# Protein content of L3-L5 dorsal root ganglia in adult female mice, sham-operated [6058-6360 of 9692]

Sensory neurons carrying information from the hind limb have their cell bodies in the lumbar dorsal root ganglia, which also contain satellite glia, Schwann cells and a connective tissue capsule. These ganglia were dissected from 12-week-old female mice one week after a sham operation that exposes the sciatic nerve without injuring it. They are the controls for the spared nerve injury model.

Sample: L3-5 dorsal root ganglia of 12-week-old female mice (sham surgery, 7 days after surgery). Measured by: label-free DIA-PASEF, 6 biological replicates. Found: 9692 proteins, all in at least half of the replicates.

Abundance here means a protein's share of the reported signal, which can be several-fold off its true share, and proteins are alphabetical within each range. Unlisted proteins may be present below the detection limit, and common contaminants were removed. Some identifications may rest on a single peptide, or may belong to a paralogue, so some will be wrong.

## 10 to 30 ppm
gene,accession,protein name
Aasdhppt,Q9CQF6,L-aminoadipate-semialdehyde dehydrogenase-phosphopantetheinyl transferase
Abhd3,Q91ZH7,Phospholipase ABHD3
Acacb,E9Q4Z2,Acetyl-CoA carboxylase 2
Acss3,Q14DH7,"Acyl-CoA synthetase short-chain family member 3, mitochondrial"
Adap2,Q8R2V5,Arf-GAP with dual PH domain-containing protein 2
Adgre5,Q9Z0M6,Adhesion G protein-coupled receptor E5
Adgrf5,G5E8Q8,Adhesion G protein-coupled receptor F5
Alg6,Q3TAE8,"Dolichyl pyrophosphate Man9GlcNAc2 alpha-1,3-glucosyltransferase"
Alg9,Q8VDI9,"Alpha-1,2-mannosyltransferase ALG9"
Alox12,P39655,Polyunsaturated fatty acid lipoxygenase ALOX12
Ambra1,A2AH22,Activating molecule in BECN1-regulated autophagy protein 1
Ankrd28,Q505D1,Serine/threonine-protein phosphatase 6 regulatory ankyrin repeat subunit A
Ap5z1,Q3U829,AP-5 complex subunit zeta-1
Aqp4,P55088,Aquaporin-4
Arhgap24,Q8C4V1,Rho GTPase-activating protein 24
Arhgap27,A2AB59,Rho GTPase-activating protein 27
Arhgef19,Q8BWA8,Rho guanine nucleotide exchange factor 19
Ascc2,Q91WR3,Activating signal cointegrator 1 complex subunit 2
Atg2a,Q6P4T0,Autophagy-related protein 2 homolog A
Atm,Q62388,Serine-protein kinase ATM
Atp11c,Q9QZW0,Phospholipid-transporting ATPase 11C
Atp9b,P98195,Probable phospholipid-transporting ATPase IIB
Atrnl1,Q6A051,Attractin-like protein 1
Atxn3,Q9CVD2,Ataxin-3
Bad,Q61337,Bcl2-associated agonist of cell death
Bahcc1,Q3UHR0,BAH and coiled-coil domain-containing protein 1
Bccip,Q9CWI3,BRCA2 and CDKN1A-interacting protein
Bet1l,O35153,BET1-like protein
Bloc1s5,Q8R015,Biogenesis of lysosome-related organelles complex 1 subunit 5
Bmpr2,O35607,Bone morphogenetic protein receptor type-2
Borcs6,Q9D6W8,BLOC-1-related complex subunit 6
C8a,Q8K182,Complement component C8 alpha chain
C8g,Q8VCG4,Complement component C8 gamma chain
Cachd1,Q6PDJ1,VWFA and cache domain-containing protein 1
Cadps2,Q8BYR5,Calcium-dependent secretion activator 2
Casd1,Q7TN73,N-acetylneuraminate (7)9-O-acetyltransferase
Cchcr1,Q8K2I2,Coiled-coil alpha-helical rod protein 1
Ccnt2,Q7TQK0,Cyclin-T2
Cd36,Q08857,Platelet glycoprotein 4
Cd5l,Q9QWK4,CD5 antigen-like
Cdc40,Q9DC48,Pre-mRNA-processing factor 17
Cdh15,P33146,Cadherin-15
Cdk16/Cdk17/Cdk18,Q04735,Cyclin-dependent kinase 16
Cdk7,Q03147,Cyclin-dependent kinase 7
Cep68,Q8C0D9,Centrosomal protein of 68 kDa
Chadl,E9Q7T7,Chondroadherin-like protein
Chga,P26339,Chromogranin-A
Cib1,Q9Z0F4,Calcium and integrin-binding protein 1
Cldnd1,Q9CQX5,Claudin domain-containing protein 1
Cln5,Q3UMW8,Bis(monoacylglycero)phosphate synthase CLN5
Cnnm4,Q69ZF7,Metal transporter CNNM4
Col26a1,Q91VF6,Collagen alpha-1(XXVI) chain
Cox7a1,P56392,"Cytochrome c oxidase subunit 7A1, mitochondrial"
Cpeb1,P70166,Cytoplasmic polyadenylation element-binding protein 1
Cradd,O88843,Death domain-containing protein CRADD
Crygs,O35486,Gamma-crystallin S
Csf1r,P09581,Macrophage colony-stimulating factor 1 receptor
Csf2rb,P26955,Cytokine receptor common subunit beta
Ctc1,Q5SUQ9,CST complex subunit CTC1
Ctdspl2,Q8BG15,CTD small phosphatase-like protein 2
Cyb5r4,Q3TDX8,Cytochrome b5 reductase 4
Cybb,Q61093,NADPH oxidase 2
Cyp2d26,Q8CIM7,Cytochrome P450 2D26
Cyp46a1,Q9WVK8,Cholesterol 24-hydroxylase
Cyth2,P63034,Cytohesin-2
Cyth4,Q80YW0,Cytohesin-4
D11Wsu47e,D11Wsu47e,
Dennd6b,Q9D9V7,Protein DENND6B
Depdc5,P61460,GATOR1 complex protein DEPDC5
Dhh,Q61488,Desert hedgehog protein
Dhx32,Q8BZS9,Putative pre-mRNA-splicing factor ATP-dependent RNA helicase DHX32
Dipk2a,Q3USZ8,Divergent protein kinase domain 2A
Disp2,Q8CIP5,Protein dispatched homolog 2
Dlg4,Q62108,Disks large homolog 4
Dlg5,E9Q9R9,Disks large homolog 5
Dmac1,Q9CQ00,Distal membrane-arm assembly complex protein 1
Dmap1,Q9JI44,DNA methyltransferase 1-associated protein 1
Dnajb5,O89114,DnaJ homolog subfamily B member 5
Dnajc1,Q61712,DnaJ homolog subfamily C member 1
Dnajc14,Q921R4,DnaJ homolog subfamily C member 14
Dstyk,Q6XUX1,Dual serine/threonine and tyrosine protein kinase
Dvl3,Q61062,Segment polarity protein dishevelled homolog DVL-3
Ears2,Q9CXJ1,"Nondiscriminating glutamyl-tRNA synthetase EARS2, mitochondrial"
Ebf1/Ebf2/Ebf3/…,Q07802,Transcription factor COE1
Ebna1bp2,Q9D903,Probable rRNA-processing protein EBP2
Eif2d,Q61211,Eukaryotic translation initiation factor 2D
Elapor1,A2AFS3,Endosome/lysosome-associated apoptosis and autophagy regulator 1
Emc9,Q9DB76,ER membrane protein complex subunit 9
Epb41l4a,P52963,Band 4.1-like protein 4A
Epg5,Q80TA9,Ectopic P granules protein 5 homolog
Exosc2,Q8VBV3,Exosome complex component RRP4
F10,O88947,Coagulation factor X
F12,Q80YC5,Coagulation factor XII
Fam131b,Q3TY60,Protein FAM131B
Fam185a,Q7TPD2,Protein FAM185A
Fam3a,Q9D8T0,Protein FAM3A
Fbxl15,Q91W61,F-box/LRR-repeat protein 15
Fbxo10,Q7TQF2,F-box only protein 10
Fez2,Q6TYB5,Fasciculation and elongation protein zeta-2
Fhod1,Q6P9Q4,FH1/FH2 domain-containing protein 1
Fig4,Q91WF7,Polyphosphoinositide phosphatase
Filip1,Q9CS72,Filamin-A-interacting protein 1
Fn3k,Q9ER35,Fructosamine-3-kinase
Foxj3,Q8BUR3,Forkhead box protein J3
Foxk1,P42128,Forkhead box protein K1
Fxn,O35943,"Frataxin, mitochondrial"
Galnt16,Q9JJ61,Polypeptide N-acetylgalactosaminyltransferase 16
Gas2,P11862,Growth arrest-specific protein 2
Ggt5,Q9Z2A9,Glutathione hydrolase 5 proenzyme
Gigyf1,Q99MR1,GRB10-interacting GYF protein 1
Glt8d1,Q6NSU3,Glycosyltransferase 8 domain-containing protein 1
Golm1,Q91XA2,Golgi membrane protein 1
Gorab,Q8BRM2,RAB6-interacting golgin
Gpatch8,A2A6A1,G patch domain-containing protein 8
Gpt,Q8QZR5,Alanine aminotransferase 1
Gramd4,Q8CB44,GRAM domain-containing protein 4
Gria2/Gria3/Gria4,P23819,Glutamate receptor 2
Grk4/Grk5/Grk6,O70291,G protein-coupled receptor kinase 4
Gtf2a2,Q80ZM7,Transcription initiation factor IIA subunit 2
Gtf2h4,O70422,General transcription factor IIH subunit 4
Gypc,Q78HU7,Glycophorin-C
H2bu2,Q9D2U9,H2B.U histone 2
Heatr5a,Q5PRF0,HEAT repeat-containing protein 5A
Hps1,O08983,BLOC-3 complex member HPS1
Hsbp1,Q9CQZ1,Heat shock factor-binding protein 1
Igsf3,Q6ZQA6,Immunoglobulin superfamily member 3
Inpp5d,Q9ES52,"Phosphatidylinositol 3,4,5-trisphosphate 5-phosphatase 1"
Ints9,Q8K114,Integrator complex subunit 9
Isy1,Q69ZQ2,Pre-mRNA-splicing factor ISY1 homolog
Itfg2,Q91WI7,KICSTOR complex protein ITFG2
Itgam,P05555,Integrin alpha-M
Jph1,Q9ET80,Junctophilin-1
Kbtbd3,Q8BHI4,Kelch repeat and BTB domain-containing protein 3
Kcnb2,A6H8H5,Potassium voltage-gated channel subfamily B member 2
Kcnd1,Q03719,A-type voltage-gated potassium channel KCND1
Kcnt1,Q6ZPR4,Potassium channel subfamily T member 1
Kdm3b,Q6ZPY7,Lysine-specific demethylase 3B
Kif17/Kif3a,Q99PW8,Kinesin-like protein KIF17
Kif28p,Kif28p,
Krr1,Q8BGA5,KRR1 small subunit processome component homolog
Ksr1,Q61097,Kinase suppressor of Ras 1
L2hgdh,Q91YP0,"L-2-hydroxyglutarate dehydrogenase, mitochondrial"
Lca5,Q80ST9,Lebercilin
Lrch4,Q921G6,Leucine-rich repeat and calponin homology domain-containing protein 4
Lrp11,Q8CB67,Low-density lipoprotein receptor-related protein 11
Lrp1b,Q9JI18,Low-density lipoprotein receptor-related protein 1B
Lrrk2,Q5S006,Leucine-rich repeat serine/threonine-protein kinase 2
Lrrtm1,Q8K377,Leucine-rich repeat transmembrane neuronal protein 1
Lurap1,Q9D6I9,Leucine rich adaptor protein 1
Map3k6,Q9WTR2,Mitogen-activated protein kinase kinase kinase 6
Map4k2,Q61161,Mitogen-activated protein kinase kinase kinase kinase 2
Mapk8ip2,Q9ERE9,C-Jun-amino-terminal kinase-interacting protein 2
Mcfd2,Q8K5B2,Multiple coagulation factor deficiency protein 2 homolog
Mef2a/Mef2d,Q60929,Myocyte-specific enhancer factor 2A
Mfsd2a,Q9DA75,Sodium-dependent lysophosphatidylcholine symporter 1
Mgrn1/Rnf157,Q9D074,E3 ubiquitin-protein ligase MGRN1
Mib2,Q8R516,E3 ubiquitin-protein ligase MIB2
Mki67,E9PVX6,Proliferation marker protein Ki-67
Mknk1,O08605,MAP kinase-interacting serine/threonine-protein kinase 1
Mllt11,P97783,Protein AF1q
Mon1a,Q6PDG8,Vacuolar fusion protein MON1 homolog A
Mpp7,Q8BVD5,MAGUK p55 subfamily member 7
Mtg1,Q8R2R6,Mitochondrial ribosome-associated GTPase 1
Mthfr,Q9WU20,Methylenetetrahydrofolate reductase (NADPH)
Myl6b,Q8CI43,Myosin light chain 6B
N4bp2l2,Q8JZS6,NEDD4-binding protein 2-like 2
Nab2,Q61127,NGFI-A-binding protein 2
Napsa,O09043,Napsin-A
Nck2,O55033,Cytoplasmic protein NCK2
Nme7,Q9QXL8,Nucleoside diphosphate kinase homolog 7
Nob1,Q8BW10,RNA-binding protein NOB1
Notch2,O35516,Neurogenic locus notch homolog protein 2
Npc1l1,Q6T3U4,NPC1-like intracellular cholesterol transporter 1
Npnt,Q91V88,Nephronectin
Nprl2,Q9WUE4,GATOR1 complex protein NPRL2
Nrf1,Q9WU00,Nuclear respiratory factor 1
Nrn1,Q8CFV4,Neuritin
Nrxn1,Nrxn1,
Nup188,Q6ZQH8,Nucleoporin NUP188
Oasl1,Q8VI94,2'-5'-oligoadenylate synthase-like protein 1
Pak4,Q8BTW9,Serine/threonine-protein kinase PAK 4
Parg,O88622,Poly(ADP-ribose) glycohydrolase
Patl1,Q3TC46,Protein PAT1 homolog 1
Pbrm1,Q8BSQ9,Protein polybromo-1
Pbxip1,Q3TVI8,Pre-B-cell leukemia transcription factor-interacting protein 1
Pde2a,Q922S4,"cGMP-dependent 3',5'-cyclic phosphodiesterase"
Pde4d,Q01063,"3',5'-cyclic-AMP phosphodiesterase 4D"
Pdgfra,P26618,Platelet-derived growth factor receptor alpha
Phf6,Q9D4J7,PHD finger protein 6
Phospho2,Q9D9M5,Pyridoxal phosphate phosphatase PHOSPHO2
Pid1,Q3UBG2,"PTB-containing, cubilin and LRP1-interacting protein"
Pik3c2a,Q61194,Phosphatidylinositol 4-phosphate 3-kinase C2 domain-containing subunit alpha
Plcd4,Q8K3R3,"1-phosphatidylinositol 4,5-bisphosphate phosphodiesterase delta-4"
Pld4,Q8BG07,5'-3' exonuclease PLD4
Plxna4,Q80UG2,Plexin-A4
Podxl,Q9R0M4,Podocalyxin
Pold1,P52431,DNA polymerase delta catalytic subunit
Polr1d,P97304,DNA-directed RNA polymerases I and III subunit RPAC2
Polr2d,Q9D7M8,DNA-directed RNA polymerase II subunit RPB4
Polr2i,P60898,DNA-directed RNA polymerase II subunit RPB9
Polr3b,P59470,DNA-directed RNA polymerase III subunit RPC2
Pop4,Q9CR08,Ribonuclease P protein subunit p29
Ppil4,Q9CXG3,Peptidyl-prolyl cis-trans isomerase-like 4
Ppm1k,Q8BXN7,Protein phosphatase Mn(2+)-dependent 1K
Pptc7,Q6NVE9,Protein phosphatase PTC7 homolog
Prelid1,Q8R107,"PRELI domain-containing protein 1, mitochondrial"
Prkaa2,Q8BRK8,5'-AMP-activated protein kinase catalytic subunit alpha-2
Prmt2,Q9R144,Protein arginine N-methyltransferase 2
Prpf39,Q8K2Z2,Pre-mRNA-processing factor 39
Psen1,P49769,Presenilin-1
Psmg2,Q9EST4,Proteasome assembly chaperone 2
Ptgs1,P22437,Prostaglandin G/H synthase 1
Ptrh1,Q8BW00,Probable peptidyl-tRNA hydrolase
Pxk,Q8BX57,PX domain-containing protein kinase-like protein
Rab11fip2,G3XA57,Rab11 family-interacting protein 2
Rab13,Q9DD03,Ras-related protein Rab-13
Rab27a,Q9ERI2,Ras-related protein Rab-27A
Rabl2,E9Q9D5,Rab-like protein 2A
Radil,Q69Z89,Ras-associating and dilute domain-containing protein
Ralgps2,Q9ERD6,Ras-specific guanine nucleotide-releasing factor RalGPS2
Rb1,P13405,Retinoblastoma-associated protein
Rbm33,Q9CXK9,RNA-binding protein 33
Rc3h1,Q4VGL6,Roquin-1
Rc3h2,P0C090,Roquin-2
Rdh13,Q8CEE7,Retinol dehydrogenase 13
Reck,Q9Z0J1,Reversion-inducing cysteine-rich protein with Kazal motifs
Rell1,Q8K2J7,RELT-like protein 1
Rex1bd,Q9CYZ6,Required for excision 1-B domain-containing protein
Rexo4,Q6PAQ4,RNA exonuclease 4
Rilpl1,Q9JJC6,RILP-like protein 1
Rit1,P70426,GTP-binding protein Rit1
Rnase4,Q9JJH1,Ribonuclease 4
Rnf2,Q9CQJ4,E3 ubiquitin-protein ligase RING2
Rngtt,O55236,mRNA-capping enzyme
Rpp25l,Q99JH1,Ribonuclease P protein subunit p25-like protein
Rps6kb2,Q9Z1M4,Ribosomal protein S6 kinase beta-2
Rrm1,P07742,Ribonucleoside-diphosphate reductase large subunit
Rtf1,A2AQ19,RNA polymerase-associated protein RTF1 homolog
Rtf2,Q99K95,Replication termination factor 2
Sanbr,Q68FF0,SANT and BTB domain regulator of class switch recombination
Sap30l,Q5SQF8,Histone deacetylase complex subunit SAP30L
Sat2,Q6P8J2,Thialysine N-epsilon-acetyltransferase
Sdc4,O35988,Syndecan-4
Sema3b,Q62177,Semaphorin-3B
Sema4f,Q9Z123,Semaphorin-4F
Sfxn4,Q925N1,Sideroflexin-4
Shank3,Q4ACU6,SH3 and multiple ankyrin repeat domains protein 3
Shc4,Q6S5L9,SHC-transforming protein 4
Shpk,Q9D5J6,Sedoheptulokinase
Slc24a2,Q8BUN9,Sodium/potassium/calcium exchanger 2
Slc25a42,Q8R0Y8,Mitochondrial coenzyme A transporter SLC25A42
Slc66a3,Q8C6U2,Solute carrier family 66 member 3
Slc6a1,P31648,Sodium- and chloride-dependent GABA transporter 1
Slco3a1,Q8R3L5,Solute carrier organic anion transporter family member 3A1
Snx19,Q6P4T1,Sorting nexin-19
Snx8,Q8CFD4,Sorting nexin-8
Spast,Q9QYY8,Spastin
Spata5,Spata5,
Stard5,Q9EPQ7,StAR-related lipid transfer protein 5
Syt4,P40749,Synaptotagmin-4
Telo2,Q9DC40,Telomere length regulation protein TEL2 homolog
Tgfbr2,Q62312,TGF-beta receptor type-2
Thoc5,Q8BKT7,THO complex subunit 5 homolog
Tmem129,Q8K304,E3 ubiquitin-protein ligase TM129
Tmem168,Q91VX9,Transmembrane protein 168
Tmem209,Q8BRG8,Transmembrane protein 209
Tmem222,Q8BVA2,Transmembrane protein 222
Tmem231,Q3U284,Transmembrane protein 231
Tmprss5,Q9ER04,Transmembrane protease serine 5
Tom1l1,Q923U0,TOM1-like protein 1
Tpst1,O70281,Protein-tyrosine sulfotransferase 1
Trim9,Q8C7M3,E3 ubiquitin-protein ligase TRIM9
Trpc4,Q9QUQ5,Short transient receptor potential channel 4
Trrap,Q80YV3,Transformation/transcription domain-associated protein
Tsen15,Q8R3W5,tRNA-splicing endonuclease subunit Sen15
Ttc39a,A2ACP1,Tetratricopeptide repeat protein 39A
Tubgcp5,Q8BKN5,Gamma-tubulin complex component 5
Tulp3,O88413,Tubby-related protein 3
Txndc11,Q8K2W3,Thioredoxin domain-containing protein 11
Ulk3,Q3U3Q1,Serine/threonine-protein kinase ULK3
Usp38,Q8BW70,Ubiquitin carboxyl-terminal hydrolase 38
Usp46,P62069,Ubiquitin carboxyl-terminal hydrolase 46
Utp20,Q5XG71,Small subunit processome component 20 homolog
Virma,A2AIV2,Protein virilizer homolog
Vrk3,Q8K3G5,Serine/threonine-protein kinase VRK3
Wars2,Q9CYK1,"Tryptophan--tRNA ligase, mitochondrial"
Wbp4,Q61048,WW domain-binding protein 4
Wipf3,P0C7L0,WAS/WASL-interacting protein family member 3
Wwp2,Q9DBH0,NEDD4-like E3 ubiquitin-protein ligase WWP2
Xpo6,Q924Z6,Exportin-6
Xxylt1,Q3U4G3,Xyloside xylosyltransferase 1
Ypel5,P62700,Protein yippee-like 5
Ythdc1,E9Q5K9,YTH domain-containing protein 1
Zc3h4,Q6ZPZ3,Zinc finger CCCH domain-containing protein 4
Zc3hc1,Q80YV2,Zinc finger C3HC-type protein 1
Zcrb1,Q9CZ96,Zinc finger CCHC-type and RNA-binding motif-containing protein 1
Zdhhc9,P59268,Palmitoyltransferase ZDHHC9
Zfand1,Q8BFR6,AN1-type zinc finger protein 1
Zfand5,O88878,AN1-type zinc finger protein 5
Zftraf1,P0DW87,Zinc finger TRAF-type-containing protein 1
Zfyve16,Q80U44,Zinc finger FYVE domain-containing protein 16
Zhx2,Q8C0C0,Zinc fingers and homeoboxes protein 2
Znf385a,Q8VD12,Zinc finger protein 385A